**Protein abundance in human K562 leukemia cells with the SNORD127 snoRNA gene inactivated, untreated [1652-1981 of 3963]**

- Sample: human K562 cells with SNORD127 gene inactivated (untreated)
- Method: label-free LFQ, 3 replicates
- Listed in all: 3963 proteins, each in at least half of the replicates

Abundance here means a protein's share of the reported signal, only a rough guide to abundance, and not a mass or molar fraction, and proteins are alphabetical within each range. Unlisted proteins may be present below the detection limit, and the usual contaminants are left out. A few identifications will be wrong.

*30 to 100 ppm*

| Gene name | Description |
| --- | --- |
| AAAS | Aladin |
| ABI1 | Abl interactor 1 |
| ACBD3 | Golgi resident protein GCP60 |
| ADD2 | Beta-adducin |
| AGTRAP | Type-1 angiotensin II receptor-associated protein |
| AIFM2 | Ferroptosis suppressor protein 1 |
| AK6 | Adenylate kinase isoenzyme 6 |
| AKR1A1 | Aldo-keto reductase family 1 member A1 |
| ALDH1A1 | Aldehyde dehydrogenase 1A1 |
| AP1G1 | AP-1 complex subunit gamma-1 |
| ARAF | Serine/threonine-protein kinase A-Raf |
| ARF5 | ADP-ribosylation factor 5 |
| ARF6 | ADP-ribosylation factor 6 |
| ARHGDIB | Rho GDP-dissociation inhibitor 2 |
| ARID2 | AT-rich interactive domain-containing protein 2 |
| ARL1 | ADP-ribosylation factor-like protein 1 |
| ARMC1 | Armadillo repeat-containing protein 1 |
| ARPC5 | Actin-related protein 2/3 complex subunit 5 |
| ATG3 | Ubiquitin-like-conjugating enzyme ATG3 |
| ATL3 | Atlastin-3 |
| ATP5MG | ATP synthase F(0) complex subunit g, mitochondrial |
| ATP5PB | ATP synthase peripheral stalk subunit b, mitochondrial |
| ATP6AP1 | V-type proton ATPase subunit S1 |
| ATP6V1C1 | V-type proton ATPase subunit C 1 |
| ATP6V1E1 | V-type proton ATPase subunit E 1 |
| ATXN10 | Ataxin-10 |
| ATXN2 | Ataxin-2 |
| BANF1 | Barrier-to-autointegration factor |
| BMS1 | Ribosome biogenesis protein BMS1 homolog |
| BOLA2 | BolA-like protein 2 |
| BTF3L4 | Transcription factor BTF3 homolog 4 |
| BTK | Tyrosine-protein kinase BTK |
| BUD23 | 18S rRNA (guanine-N(7))-methyltransferase |
| CA1 | Carbonic anhydrase 1 |
| CAST | Calpastatin |
| CBFB | Core-binding factor subunit beta |
| CBR1 | Carbonyl reductase [NADPH] 1 |
| CD2BP2 | CD2 antigen cytoplasmic tail-binding protein 2 |
| CD47 | Leukocyte surface antigen CD47 |
| CDC45 | Cell division control protein 45 homolog |
| CDC73 | Parafibromin |
| CDK6 | Cyclin-dependent kinase 6 |
| CDV3 | Protein CDV3 homolog |
| CENPF | Centromere protein F |
| CENPV | Centromere protein V |
| CHAF1B | Chromatin assembly factor 1 subunit B |
| CHTOP | Chromatin target of PRMT1 protein |
| CIAO1 | Probable cytosolic iron-sulfur protein assembly protein CIAO1 |
| CKMT1A | Creatine kinase U-type, mitochondrial |
| CLASP2 | CLIP-associating protein 2 |
| CLIC4 | Chloride intracellular channel protein 4 |
| CNOT1 | CCR4-NOT transcription complex subunit 1 |
| CNPY2 | Protein canopy homolog 2 |
| COIL | Coilin |
| COPE | Coatomer subunit epsilon |
| COPS3 | COP9 signalosome complex subunit 3 |
| COPS5 | COP9 signalosome complex subunit 5 |
| COX5B | Cytochrome c oxidase subunit 5B, mitochondrial |
| COX7A2 | Cytochrome c oxidase subunit 7A2, mitochondrial |
| CREG1 | Protein CREG1 |
| CRLF3 | Cytokine receptor-like factor 3 |
| CSTF2T | Cleavage stimulation factor subunit 2 tau variant |
| CTNND1 | Catenin delta-1 |
| CTSL | Procathepsin L |
| CTU2 | Cytoplasmic tRNA 2-thiolation protein 2 |
| CUL1 | Cullin-1 |
| CUL3 | Cullin-3 |
| CUL4B | Cullin-4B |
| CYB5R1 | NADH-cytochrome b5 reductase 1 |
| DAP3 | Small ribosomal subunit protein mS29 |
| DAXX | Death domain-associated protein 6 |
| DDX10 | Probable ATP-dependent RNA helicase DDX10 |
| DDX20 | Probable ATP-dependent RNA helicase DDX20 |
| DDX47 | Probable ATP-dependent RNA helicase DDX47 |
| DDX50 | ATP-dependent RNA helicase DDX50 |
| DDX52 | Probable ATP-dependent RNA helicase DDX52 |
| DFFA | DNA fragmentation factor subunit alpha |
| DHX36 | ATP-dependent DNA/RNA helicase DHX36 |
| DIDO1 | Death-inducer obliterator 1 |
| DIMT1 | Dimethyladenosine transferase |
| DIS3 | Exosome complex exonuclease RRP44 |
| DLST | Dihydrolipoyllysine-residue succinyltransferase component of 2-oxoglutarate dehydrogenase complex, mitochondrial |
| DNAAF5 | Dynein axonemal assembly factor 5 |
| DNAJB6 | DnaJ homolog subfamily B member 6 |
| DNAJC7 | DnaJ homolog subfamily C member 7 |
| DNPEP | Aspartyl aminopeptidase |
| DPF2 | Zinc finger protein ubi-d4 |
| DRAP1 | Dr1-associated corepressor |
| DTYMK | Thymidylate kinase |
| EIF1AD | Probable RNA-binding protein EIF1AD |
| ELAC2 | Zinc phosphodiesterase ELAC protein 2 |
| ELP2 | Elongator complex protein 2 |
| EMC1 | ER membrane protein complex subunit 1 |
| EMC7 | Endoplasmic reticulum membrane protein complex subunit 7 |
| EML4 | Echinoderm microtubule-associated protein-like 4 |
| ENOPH1 | Enolase-phosphatase E1 |
| ERCC2 | General transcription and DNA repair factor IIH helicase subunit XPD |
| ESYT2 | Extended synaptotagmin-2 |
| EXOSC10 | Exosome complex component 10 |
| FAF2 | FAS-associated factor 2 |
| FAM136A | Protein FAM136A |
| FANCI | Fanconi anemia group I protein |
| FHOD1 | FH1/FH2 domain-containing protein 1 |
| FYTTD1 | UAP56-interacting factor |
| GABARAPL2 | Gamma-aminobutyric acid receptor-associated protein-like 2 |
| GGH | Gamma-glutamyl hydrolase |
| GIGYF2 | GRB10-interacting GYF protein 2 |
| GLYR1 | Cytokine-like nuclear factor N-PAC |
| GNAI2 | Guanine nucleotide-binding protein G(i) subunit alpha-2 |
| GNB1L | Guanine nucleotide-binding protein subunit beta-like protein 1 |
| GNL1 | Guanine nucleotide-binding protein-like 1 |
| GPN1 | GPN-loop GTPase 1 |
| GTF3C5 | General transcription factor 3C polypeptide 5 |
| GYG1 | Glycogenin-1 |
| GYPA | Glycophorin-A |
| HCCS | Holocytochrome c-type synthase |
| HDGFL2 | Hepatoma-derived growth factor-related protein 2 |
| HELZ | Probable helicase with zinc finger domain |
| HEXA | Beta-hexosaminidase subunit alpha |
| HGS | Hepatocyte growth factor-regulated tyrosine kinase substrate |
| HIBADH | 3-hydroxyisobutyrate dehydrogenase, mitochondrial |
| HIKESHI | Protein Hikeshi |
| HNRNPH2 | Heterogeneous nuclear ribonucleoprotein H2 |
| HSD17B11 | Estradiol 17-beta-dehydrogenase 11 |
| HSDL2 | Hydroxysteroid dehydrogenase-like protein 2 |
| HTRA2 | Serine protease HTRA2, mitochondrial |
| IK | Protein Red |
| IQGAP2 | Ras GTPase-activating-like protein IQGAP2 |
| ITGA5 | Integrin alpha-5 |
| KIF11 | Kinesin-like protein KIF11 |
| KIF14 | Kinesin-like protein KIF14 |
| KIF22 | Kinesin-like protein KIF22 |
| KIF23 | Kinesin-like protein KIF23 |
| KIF2A | Kinesin-like protein KIF2A |
| KTN1 | Kinectin |
| LAMTOR1 | Ragulator complex protein LAMTOR1 |
| LAMTOR5 | Ragulator complex protein LAMTOR5 |
| LARP4B | La-related protein 4B |
| LARP7 | La-related protein 7 |
| LNPEP | Leucyl-cystinyl aminopeptidase |
| LSG1 | Large subunit GTPase 1 homolog |
| LUC7L | Putative RNA-binding protein Luc7-like 1 |
| MAP1A | Microtubule-associated protein 1A |
| MAPRE2 | Microtubule-associated protein RP/EB family member 2 |
| MARK2 | Serine/threonine-protein kinase MARK2 |
| MBOAT7 | Membrane-bound acylglycerophosphatidylinositol O-acyltransferase MBOAT7 |
| ME2 | NAD-dependent malic enzyme, mitochondrial |
| MESD | LRP chaperone MESD |
| MFAP1 | Microfibrillar-associated protein 1 |
| MICOS13 | MICOS complex subunit MIC13 |
| MMS19 | MMS19 nucleotide excision repair protein homolog |
| MPC2 | Mitochondrial pyruvate carrier 2 |
| MRI1 | Methylthioribose-1-phosphate isomerase |
| MRPL14 | Large ribosomal subunit protein uL14m |
| MRPL3 | Large ribosomal subunit protein uL3m |
| MRPS17 | Small ribosomal subunit protein uS17m |
| MRPS31 | Small ribosomal subunit protein mS31 |
| MSMO1 | Methylsterol monooxygenase 1 |
| MYADM | Myeloid-associated differentiation marker |
| MYH14 | Myosin-14 |
| NAA50 | N-alpha-acetyltransferase 50 |
| NAE1 | NEDD8-activating enzyme E1 regulatory subunit |
| NAF1 | H/ACA ribonucleoprotein complex non-core subunit NAF1 |
| NAPRT | Nicotinate phosphoribosyltransferase |
| NARS2 | Asparaginyl-tRNA synthetase |
| NAXE | NAD(P)H-hydrate epimerase |
| NCLN | BOS complex subunit NCLN |
| NCSTN | Nicastrin |
| NDUFA11 | NADH dehydrogenase [ubiquinone] 1 alpha subcomplex subunit 11 |
| NDUFA9 | NADH dehydrogenase [ubiquinone] 1 alpha subcomplex subunit 9, mitochondrial |
| NDUFB8 | NADH dehydrogenase [ubiquinone] 1 beta subcomplex subunit 8, mitochondrial |
| NDUFS4 | NADH dehydrogenase [ubiquinone] iron-sulfur protein 4, mitochondrial |
| NDUFS7 | NADH dehydrogenase [ubiquinone] iron-sulfur protein 7, mitochondrial |
| NELFCD | Negative elongation factor C/D |
| NFS1 | Cysteine desulfurase |
| NHLRC2 | NHL repeat-containing protein 2 |
| NKRF | NF-kappa-B-repressing factor |
| NLE1 | Notchless protein homolog 1 |
| NOL10 | Nucleolar protein 10 |
| NOL8 | Nucleolar protein 8 |
| NOL9 | Polynucleotide 5'-hydroxyl-kinase NOL9 |
| NRAS/KRAS/HRAS | GTPase NRas |
| NSA2 | Ribosome biogenesis protein NSA2 homolog |
| NSDHL | Sterol-4-alpha-carboxylate 3-dehydrogenase, decarboxylating |
| NUCB2 | Nucleobindin-2 |
| NUP160 | Nuclear pore complex protein Nup160 |
| NUP88 | Nuclear pore complex protein Nup88 |
| NXF1 | Nuclear RNA export factor 1 |
| OGDH | 2-oxoglutarate dehydrogenase complex component E1 |
| OSBPL9 | Oxysterol-binding protein-related protein 9 |
| OTUB1 | Ubiquitin thioesterase OTUB1 |
| OTUD6B | Deubiquitinase OTUD6B |
| PARN | Poly(A)-specific ribonuclease PARN |
| PC | Pyruvate carboxylase, mitochondrial |
| PCYT1A | Choline-phosphate cytidylyltransferase A |
| PCYT2 | Ethanolamine-phosphate cytidylyltransferase |
| PDCD10 | Programmed cell death protein 10 |
| PDCD2L | Programmed cell death protein 2-like |
| PDHX | Pyruvate dehydrogenase protein X component, mitochondrial |
| PDS5A | Sister chromatid cohesion protein PDS5 homolog A |
| PFKM | ATP-dependent 6-phosphofructokinase, muscle type |
| PGP | Glycerol-3-phosphate phosphatase |
| PIGR | Polymeric immunoglobulin receptor |
| PIP4K2A | Phosphatidylinositol 5-phosphate 4-kinase type-2 alpha |
| PLAA | Phospholipase A-2-activating protein |
| PLCB3 | 1-phosphatidylinositol 4,5-bisphosphate phosphodiesterase beta-3 |
| PLOD1 | Procollagen-lysine,2-oxoglutarate 5-dioxygenase 1 |
| PLOD3 | Multifunctional procollagen lysine hydroxylase and glycosyltransferase LH3 |
| POLD2 | DNA polymerase delta subunit 2 |
| POLDIP3 | Polymerase delta-interacting protein 3 |
| POLR1B | DNA-directed RNA polymerase I subunit RPA2 |
| PPIL3 | Peptidyl-prolyl cis-trans isomerase-like 3 |
| PPIL4 | Peptidyl-prolyl cis-trans isomerase-like 4 |
| PPIP5K2 | Inositol hexakisphosphate and diphosphoinositol-pentakisphosphate kinase 2 |
| PPP5C | Serine/threonine-protein phosphatase 5 |
| PRAME | Melanoma antigen preferentially expressed in tumors |
| PREB | Guanine nucleotide-exchange factor SEC12 |
| PRKAA1 | 5'-AMP-activated protein kinase catalytic subunit alpha-1 |
| PRKAG1 | 5'-AMP-activated protein kinase subunit gamma-1 |
| PRKAR1A | cAMP-dependent protein kinase type I-alpha regulatory subunit |
| PRKRA | Interferon-inducible double-stranded RNA-dependent protein kinase activator A |
| PRPF3 | U4/U6 small nuclear ribonucleoprotein Prp3 |
| PRPF31 | U4/U6 small nuclear ribonucleoprotein Prp31 |
| PRPF38A | Pre-mRNA-splicing factor 38A |
| PRPF38B | Pre-mRNA-splicing factor 38B |
| PRPF6 | Pre-mRNA-processing factor 6 |
| PRPSAP2 | Phosphoribosyl pyrophosphate synthase-associated protein 2 |
| PSMD9 | 26S proteasome non-ATPase regulatory subunit 9 |
| PSME3IP1 | PSME3-interacting protein |
| PSPH | Phosphoserine phosphatase |
| PTPA | Serine/threonine-protein phosphatase 2A activator |
| PTPN11 | Tyrosine-protein phosphatase non-receptor type 11 |
| PUM1 | Pumilio homolog 1 |
| PURA | Transcriptional activator protein Pur-alpha |
| QDPR | Dihydropteridine reductase |
| RAB13 | Ras-related protein Rab-13 |
| RAB21 | Ras-related protein Rab-21 |
| RAB3GAP2 | Rab3 GTPase-activating protein non-catalytic subunit |
| RACGAP1 | Rac GTPase-activating protein 1 |
| RAD21 | Double-strand-break repair protein rad21 homolog |
| RBBP5 | Retinoblastoma-binding protein 5 |
| RBM12B | RNA-binding protein 12B |
| RBM22 | Pre-mRNA-splicing factor RBM22 |
| RDH10 | Retinol dehydrogenase 10 |
| RDH11 | Retinol dehydrogenase 11 |
| RECQL | ATP-dependent DNA helicase Q1 |
| REXO2 | Oligoribonuclease, mitochondrial |
| RLIG1 | RNA ligase 1 |
| RMDN3 | Regulator of microtubule dynamics protein 3 |
| RNF114 | E3 ubiquitin-protein ligase RNF114 |
| ROMO1 | Reactive oxygen species modulator 1 |
| RPAP3 | RNA polymerase II-associated protein 3 |
| RPL7L1 | Ribosomal protein uL30-like |
| RRM2 | Ribonucleoside-diphosphate reductase subunit M2 |
| RRS1 | Ribosome biogenesis regulatory protein homolog |
| RTCA | RNA 3'-terminal phosphate cyclase |
| RTF1 | RNA polymerase-associated protein RTF1 homolog |
| SAFB2 | Scaffold attachment factor B2 |
| SAMM50 | Sorting and assembly machinery component 50 homolog |
| SAR1B | Small COPII coat GTPase SAR1B |
| SCARB1 | Scavenger receptor class B member 1 |
| SDAD1 | Protein SDA1 homolog |
| SEC16A | Protein transport protein Sec16A |
| SEC22B | Vesicle-trafficking protein SEC22b |
| SEC62 | Translocation protein SEC62 |
| SELENBP1 | Methanethiol oxidase |
| SEPTIN8 | Septin-8 |
| SH3BGRL | Adapter SH3BGRL |
| SH3GL1 | Endophilin-A2 |
| SKA3 | Spindle and kinetochore-associated protein 3 |
| SLC25A24 | Mitochondrial adenyl nucleotide antiporter SLC25A24 |
| SMAP | Small acidic protein |
| SMC1A | Structural maintenance of chromosomes protein 1A |
| SNAP29 | Synaptosomal-associated protein 29 |
| SNX3 | Sorting nexin-3 |
| SPAG9 | C-Jun-amino-terminal kinase-interacting protein 4 |
| SRP68 | Signal recognition particle subunit SRP68 |
| SRPK2 | SRSF protein kinase 2 |
| SRSF4 | Serine/arginine-rich splicing factor 4 |
| SSX1 | Protein SSX1 |
| STRBP | Spermatid perinuclear RNA-binding protein |
| STT3B | Dolichyl-diphosphooligosaccharide--protein glycosyltransferase subunit STT3B |
| STXBP2 | Syntaxin-binding protein 2 |
| SUCLA2 | Succinate--CoA ligase [ADP-forming] subunit beta, mitochondrial |
| SUCLG2 | Succinate--CoA ligase [GDP-forming] subunit beta, mitochondrial |
| SUPT6H | Transcription elongation factor SPT6 |
| SURF6 | Surfeit locus protein 6 |
| TBCB | Tubulin-folding cofactor B |
| TBCD | Tubulin-specific chaperone D |
| TBCE | Tubulin-specific chaperone E |
| THOC1 | THO complex subunit 1 |
| THUMPD1 | THUMP domain-containing protein 1 |
| TIMM17A | Mitochondrial import inner membrane translocase subunit Tim17-A |
| TIPRL | TIP41-like protein |
| TJP1 | Tight junction protein 1 |
| TLE3 | Transducin-like enhancer protein 3 |
| TMEM214 | Transmembrane protein 214 |
| TMEM263 | Transmembrane protein 263 |
| TMT1A | Thiol S-methyltransferase TMT1A |
| TMX2 | Thioredoxin-related transmembrane protein 2 |
| TOMM20 | Mitochondrial import receptor subunit TOM20 homolog |
| TPMT | Thiopurine S-methyltransferase |
| TPX2 | Targeting protein for Xklp2 |
| TRIP13 | Pachytene checkpoint protein 2 homolog |
| TSFM | Elongation factor Ts, mitochondrial |
| TST | Thiosulfate sulfurtransferase |
| TXNDC9 | Thioredoxin domain-containing protein 9 |
| UBA5 | Ubiquitin-like modifier-activating enzyme 5 |
| UBAP2 | Ubiquitin-associated protein 2 |
| UBE2A | Ubiquitin-conjugating enzyme E2 A |
| UBE3A | Ubiquitin-protein ligase E3A |
| UBE4B | Ubiquitin conjugation factor E4 B |
| UBQLN4 | Ubiquilin-4 |
| UBXN7 | UBX domain-containing protein 7 |
| UGGT1 | UDP-glucose:glycoprotein glucosyltransferase 1 |
| UNC13D | Protein unc-13 homolog D |
| USP9X | Ubiquitin carboxyl-terminal hydrolase 9X |
| UTP4 | U3 small nucleolar RNA-associated protein 4 homolog |
| VPS4A | Vacuolar protein sorting-associated protein 4A |
| WBP2 | WW domain-binding protein 2 |
| WDR33 | pre-mRNA 3' end processing protein WDR33 |
| WDR46 | WD repeat-containing protein 46 |
| WDR82 | WD repeat-containing protein 82 |
| WRNIP1 | ATPase WRNIP1 |
| WTAP | Pre-mRNA-splicing regulator WTAP |
| XRN2 | 5'-3' exoribonuclease 2 |
| YTHDF3 | YTH domain-containing family protein 3 |
| ZC3H11A | Zinc finger CCCH domain-containing protein 11A |
| ZC3H4 | Zinc finger CCCH domain-containing protein 4 |
| ZNF622 | Cytoplasmic 60S subunit biogenesis factor ZNF622 |